**SM 37:0**

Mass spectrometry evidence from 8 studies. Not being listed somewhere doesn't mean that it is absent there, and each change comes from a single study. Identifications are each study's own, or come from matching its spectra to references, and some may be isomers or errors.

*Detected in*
- blood plasma (Homo sapiens); 5 studies
- Huh7 cells (Homo sapiens); 1 study
- Huh-7 Lok cells (Homo sapiens); 1 study
- blood serum (Homo sapiens); 1 study
- prostate (Homo sapiens); 1 study